Cer 18:1;O/18:0

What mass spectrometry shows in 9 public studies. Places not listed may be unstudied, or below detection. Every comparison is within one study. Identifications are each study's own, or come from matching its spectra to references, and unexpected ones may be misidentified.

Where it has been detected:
blood plasma (Homo sapiens) [2 studies]
liver (Mus musculus) [2 studies]
liver (Homo sapiens) [1 study]
urine (Homo sapiens) [1 study]
subcutaneous adipose tissue (Homo sapiens) [1 study]
visceral adipose tissue (Homo sapiens) [1 study]
bone (Homo sapiens) [1 study]
aortic valve (Homo sapiens) [1 study]
dorsolateral prefrontal cortex (Homo sapiens) [1 study]

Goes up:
calcific vs mildly diseased section [tricuspid aortic valve tissue from female patients with fibro-calcific aortic valve disease]: 2.2-fold (n=6)
serine/glycine-free vs complete high fat diet, both with vehicle [paw skin of adult male C57BL/6J mice]: 1.7-fold (n=12)